# ENV11, Late endosome and vacuole interface protein 11, Saccharomyces cerevisiae [P53246]

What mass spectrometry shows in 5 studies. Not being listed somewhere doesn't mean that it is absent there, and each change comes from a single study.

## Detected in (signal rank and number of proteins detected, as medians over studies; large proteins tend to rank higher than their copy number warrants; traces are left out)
- cultured cells — rank 2400 of 3900 (1 study)

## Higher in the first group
- Saccharomyces cerevisiae chemostat cultures at dilution rate 0.2 per hour | nitrogen limitation (C/N 30) vs carbon limitation | 1.4× (n=2)
- Saccharomyces cerevisiae chemostat cultures at dilution rate 0.2 per hour | nitrogen limitation (C/N 50) vs carbon limitation | 1.4× (n=2)

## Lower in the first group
- chromatin fraction of alpha-factor G1-arrested Saccharomyces cerevisiae cells | Zeocin vs untreated, in wild-type cells | 1.6× (n=3)

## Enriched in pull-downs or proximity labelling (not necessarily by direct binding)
- anti-GFP pull-downs from Saccharomyces cerevisiae cells expressing GFP or GFP-Sgt1 | GFP-Sgt1 pull-down vs GFP alone, at 30 °C | 2.1× (n=4)
- anti-ALFA pull-downs from Saccharomyces cerevisiae cells | ALFA-tagged Lcb1 lacking transmembrane helix 1 pull-down vs untagged control pull-down | 13× (n=3)